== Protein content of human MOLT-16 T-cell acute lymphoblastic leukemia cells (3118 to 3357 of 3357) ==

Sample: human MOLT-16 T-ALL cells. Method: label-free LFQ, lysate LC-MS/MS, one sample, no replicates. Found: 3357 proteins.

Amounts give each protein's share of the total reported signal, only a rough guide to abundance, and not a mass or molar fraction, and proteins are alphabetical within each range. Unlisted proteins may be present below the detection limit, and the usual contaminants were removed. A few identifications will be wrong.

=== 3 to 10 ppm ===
  AARS2, Alanine--tRNA ligase, mitochondrial
  AATF, Protein AATF
  ACBD5, Acyl-CoA-binding domain-containing protein 5
  ACTR5, Actin-related protein 5
  ACTR8, Actin-related protein 8
  AKAP17A, A-kinase anchor protein 17A
  AKT1, RAC-alpha serine/threonine-protein kinase
  ALG8, Dolichyl pyrophosphate Glc1Man9GlcNAc2 alpha-1,3-glucosyltransferase
  ANKRD52, Serine/threonine-protein phosphatase 6 regulatory ankyrin repeat subunit C
  ANLN, Anillin
  ARFGEF2, Brefeldin A-inhibited guanine nucleotide-exchange protein 2
  ARFIP2, Arfaptin-2
  ARHGAP19, Rho GTPase-activating protein 19
  ARL2BP, ADP-ribosylation factor-like protein 2-binding protein
  ATF7, Cyclic AMP-dependent transcription factor ATF-7
  BLOC1S5, Biogenesis of lysosome-related organelles complex 1 subunit 5
  BNIP1, Vesicle transport protein SEC20
  BNIP2, BCL2/adenovirus E1B 19 kDa protein-interacting protein 2
  BORCS6, BLOC-1-related complex subunit 6
  BRD8, Bromodomain-containing protein 8
  CASP4/CASP5, Caspase-4
  CCDC51, Mitochondrial potassium channel
  CCNB2, G2/mitotic-specific cyclin-B2
  CDYL/CDY1/CDY2A, Chromodomain Y-like protein
  CEP131, Centrosomal protein of 131 kDa
  CEP41, Centrosomal protein of 41 kDa
  CEP43, Centrosomal protein 43
  CERS2, Ceramide synthase 2
  CIAO2A, Cytosolic iron-sulfur assembly component 2A
  CLCC1, Chloride channel CLIC-like protein 1
  COG4, Conserved oligomeric Golgi complex subunit 4
  COMMD1, COMM domain-containing protein 1
  COMMD6, COMM domain-containing protein 6
  COQ9, Ubiquinone biosynthesis protein COQ9, mitochondrial
  COX15, Heme A synthase COX15
  CPD, Carboxypeptidase D
  CREBBP, CREB-binding protein
  CXCR4, C-X-C chemokine receptor type 4
  CXXC1, CXXC-type zinc finger protein 1
  DCAF8, DDB1- and CUL4-associated factor 8
  DCP2, m7GpppN-mRNA hydrolase
  DDB2, DNA damage-binding protein 2
  DDX55, ATP-dependent RNA helicase DDX55
  DENND1C/DENND1B, DENN domain-containing protein 1C
  DHRS7B, Dehydrogenase/reductase SDR family member 7B
  DLGAP4, Disks large-associated protein 4
  DOCK11, Dedicator of cytokinesis protein 11
  DSCC1, Sister chromatid cohesion protein DCC1
  ECD, Protein ecdysoneless homolog
  ELL, RNA polymerase II elongation factor ELL
  ELP5, Elongator complex protein 5
  ERLEC1, Endoplasmic reticulum lectin 1
  ETNK1, Ethanolamine kinase 1
  EXOC3, Exocyst complex component 3
  EXOC6, Exocyst complex component 6
  FAM111A, Serine protease FAM111A
  FGFR1OP2, FGFR1 oncogene partner 2
  FNBP4, Formin-binding protein 4
  GATC, Glutamyl-tRNA(Gln) amidotransferase subunit C, mitochondrial
  GLA, Alpha-galactosidase A
  GLE1, mRNA export factor GLE1
  GMIP, GEM-interacting protein
  GRK6, G protein-coupled receptor kinase 6
  GSTZ1, Maleylacetoacetate isomerase
  GTF2A1, Transcription initiation factor IIA subunit 1
  GTPBP10, GTP-binding protein 10
  HAUS3, HAUS augmin-like complex subunit 3
  HECTD1, E3 ubiquitin-protein ligase HECTD1
  HSD17B8, (3R)-3-hydroxyacyl-CoA dehydrogenase
  IBA57, Iron-sulfur cluster assembly factor IBA57, mitochondrial
  IFI35, Interferon-induced 35 kDa protein
  INPP5K, Inositol polyphosphate 5-phosphatase K
  INTS10, Integrator complex subunit 10
  INTS4, Integrator complex subunit 4
  INTS5, Integrator complex subunit 5
  ITK, Tyrosine-protein kinase ITK/TSK
  ITPR1, Inositol 1,4,5-trisphosphate-gated calcium channel ITPR1
  KIAA2013, Uncharacterized protein KIAA2013
  KIF20B, Kinesin-like protein KIF20B
  KLHDC4, Kelch domain-containing protein 4
  LCLAT1, Lysocardiolipin acyltransferase 1
  LMF2, Lipase maturation factor 2
  LRPAP1, Alpha-2-macroglobulin receptor-associated protein
  LRRC41, Leucine-rich repeat-containing protein 41
  LRRC57, Leucine-rich repeat-containing protein 57
  LRRFIP2, Leucine-rich repeat flightless-interacting protein 2
  LUZP1, Leucine zipper protein 1
  MAP3K7, Mitogen-activated protein kinase kinase kinase 7
  MARK3, MAP/microtubule affinity-regulating kinase 3
  MATK, Megakaryocyte-associated tyrosine-protein kinase
  MED25, Mediator of RNA polymerase II transcription subunit 25
  MIOS, GATOR2 complex protein MIOS
  MON2, Protein MON2 homolog
  MORF4L2, Mortality factor 4-like protein 2
  MPHOSPH8, M-phase phosphoprotein 8
  MRPL30, Large ribosomal subunit protein uL30m
  MRPL55, Large ribosomal subunit protein mL55
  MRPS14, Small ribosomal subunit protein uS14m
  MT2A/MT1M/MT1X/…, Metallothionein-2
  MTR, Methionine synthase
  NDRG2, Protein NDRG2
  NFXL1, NF-X1-type zinc finger protein NFXL1
  NHLRC2, NHL repeat-containing protein 2
  NOM1, Nucleolar MIF4G domain-containing protein 1
  NSD3, Histone-lysine N-methyltransferase NSD3
  NSMCE2, E3 SUMO-protein ligase NSE2
  NUB1, NEDD8 ultimate buster 1
  NUF2, Kinetochore protein Nuf2
  OCC1, Overexpressed in colon carcinoma 1 protein
  ORC3, Origin recognition complex subunit 3
  ORC6, Origin recognition complex subunit 6
  OVCA2, Esterase OVCA2
  PANK2, Pantothenate kinase 2, mitochondrial
  PCF11, Pre-mRNA cleavage complex 2 protein Pcf11
  PEA15, Astrocytic phosphoprotein PEA-15
  PEX11B, Peroxisomal membrane protein 11B
  PEX16, Peroxisomal membrane protein PEX16
  PHF3, PHD finger protein 3
  PI4K2A, Phosphatidylinositol 4-kinase type 2-alpha
  PI4KB, Phosphatidylinositol 4-kinase beta
  PIEZO1, Piezo-type mechanosensitive ion channel component 1
  PIKFYVE, 1-phosphatidylinositol 3-phosphate 5-kinase
  PIP4K2B, Phosphatidylinositol 5-phosphate 4-kinase type-2 beta
  PJA2, E3 ubiquitin-protein ligase Praja-2
  PLEK, Pleckstrin
  PNISR, Arginine/serine-rich protein PNISR
  POLB, DNA polymerase beta
  POLRMT, DNA-directed RNA polymerase, mitochondrial
  PPFIA1, Liprin-alpha-1
  PPP4R3B, Serine/threonine-protein phosphatase 4 regulatory subunit 3B
  PRPF39, Pre-mRNA-processing factor 39
  RAB22A/RAB31, Ras-related protein Rab-22A
  RABEP2, Rab GTPase-binding effector protein 2
  RABGEF1, Rab5 GDP/GTP exchange factor
  RBM19, Probable RNA-binding protein 19
  RCHY1, RING finger and CHY zinc finger domain-containing protein 1
  RFXAP, Regulatory factor X-associated protein
  RGS3, Regulator of G-protein signaling 3
  RIN3, Ras and Rab interactor 3
  RMDN1, Regulator of microtubule dynamics protein 1
  RPP25L, Ribonuclease P protein subunit p25-like protein
  RSF1, Remodeling and spacing factor 1
  RUSF1, RUS family member 1
  SBF1, Myotubularin-related protein 5
  SCAF1, Splicing factor, arginine/serine-rich 19
  SERPINB8/SERPINI2, Serpin B8
  SESN2, Sestrin-2
  SGPP1, Sphingosine-1-phosphate phosphatase 1
  SHOC2, Leucine-rich repeat protein SHOC-2
  SIKE1, Suppressor of IKBKE 1
  SLC12A2, Solute carrier family 12 member 2
  SLC25A13, Electrogenic aspartate/glutamate antiporter SLC25A13, mitochondrial
  SLC44A1, Choline transporter-like protein 1
  SMC6, Structural maintenance of chromosomes protein 6
  SNUPN, Snurportin-1
  SP100/SP140L, Nuclear autoantigen Sp-100
  SP3, Transcription factor Sp3
  SPTBN2, Spectrin beta chain, non-erythrocytic 2
  STAG1, Cohesin subunit SA-1
  STX18, Syntaxin-18
  SYAP1, Synapse-associated protein 1
  TAF6, Transcription initiation factor TFIID subunit 6
  TAMM41, Phosphatidate cytidylyltransferase, mitochondrial
  TBC1D2B, TBC1 domain family member 2B
  TBCC, Tubulin-specific chaperone C
  TBK1, Serine/threonine-protein kinase TBK1
  TBPL1, TATA box-binding protein-like 1
  TDP1, Tyrosyl-DNA phosphodiesterase 1
  TGOLN2, Trans-Golgi network integral membrane protein 2
  TLK2, Serine/threonine-protein kinase tousled-like 2
  TMED1, Transmembrane emp24 domain-containing protein 1
  TMEM192, Transmembrane protein 192
  TMUB1, Transmembrane and ubiquitin-like domain-containing protein 1
  TNRC6B, Trinucleotide repeat-containing gene 6B protein
  TOPBP1, DNA topoisomerase 2-binding protein 1
  TOR1AIP2, Torsin-1A-interacting protein 2
  TRABD, TraB domain-containing protein
  TRAF5, TNF receptor-associated factor 5
  TRIM14, Tripartite motif-containing protein 14
  TRIM26, Tripartite motif-containing protein 26
  TTC5, Tetratricopeptide repeat protein 5
  TTI2, TELO2-interacting protein 2
  UBE2Q1, Ubiquitin-conjugating enzyme E2 Q1
  UBL7, Ubiquitin-like protein 7
  URI1, Unconventional prefoldin RPB5 interactor 1
  USP1, Ubiquitin carboxyl-terminal hydrolase 1
  USP38, Ubiquitin carboxyl-terminal hydrolase 38
  UTP3, Something about silencing protein 10
  VPS13A, Intermembrane lipid transfer protein VPS13A
  VPS51, Vacuolar protein sorting-associated protein 51 homolog
  WDR62, WD repeat-containing protein 62
  WEE1, Wee1-like protein kinase
  WRN, Bifunctional 3'-5' exonuclease/ATP-dependent helicase WRN
  XPO6, Exportin-6
  YPEL5, Protein yippee-like 5
  YTHDC2, 3'-5' RNA helicase YTHDC2
  ZNF217/ZNF516/ZNF536, Zinc finger protein 217
  ZNF512, Zinc finger protein 512

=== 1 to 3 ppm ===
  AMDHD2, N-acetylglucosamine-6-phosphate deacetylase
  AP4M1, AP-4 complex subunit mu-1
  APAF1, Apoptotic protease-activating factor 1
  ATRIP, ATR-interacting protein
  BCAP29, B-cell receptor-associated protein 29
  CDK5RAP1, Mitochondrial tRNA methylthiotransferase CDK5RAP1
  CIZ1, Cip1-interacting zinc finger protein
  CRIPT, Cysteine-rich PDZ-binding protein
  CSNK1G2/CSNK1G3, Casein kinase I isoform gamma-2
  DAGLB, Diacylglycerol lipase-beta
  DHTKD1, 2-oxoadipate dehydrogenase complex component E1
  EMB, Embigin
  HERC2, E3 ubiquitin-protein ligase HERC2
  KIF21B/KIF27, Kinesin-like protein KIF21B
  LBH, Protein LBH
  MAP7D3, MAP7 domain-containing protein 3
  MBLAC2, Acyl-coenzyme A thioesterase MBLAC2
  MCRIP2, MAPK regulated corepressor interacting protein 2
  MICALL1/MICALL2, MICAL-like protein 1
  NPAT, Protein NPAT
  PARP2, Poly [ADP-ribose] polymerase 2
  PDE4DIP, Myomegalin
  PDLIM5, PDZ and LIM domain protein 5
  PREX1, Phosphatidylinositol 3,4,5-trisphosphate-dependent Rac exchanger 1 protein
  PUS7L, Pseudouridylate synthase PUS7L
  PXN, Paxillin
  R3HDM1, R3H domain-containing protein 1
  RICTOR, Rapamycin-insensitive companion of mTOR
  SKAP1, Src kinase-associated phosphoprotein 1
  SMURF2, E3 ubiquitin-protein ligase SMURF2
  SSH2, Protein phosphatase Slingshot homolog 2
  TCIRG1, V-type proton ATPase 116 kDa subunit a 3
  TMEM70, Transmembrane protein 70, mitochondrial
  VLDLR, Very low-density lipoprotein receptor
  XIAP, E3 ubiquitin-protein ligase XIAP
  ZNF146, Zinc finger protein OZF
  ZNF787, Zinc finger protein 787

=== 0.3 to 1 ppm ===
  DMAC2, Distal membrane-arm assembly complex protein 2
  IP6K1, Inositol hexakisphosphate kinase 1
  MUTYH, Adenine DNA glycosylase
  TCEANC2, Transcription elongation factor A N-terminal and central domain-containing protein 2
  ZFYVE26, Zinc finger FYVE domain-containing protein 26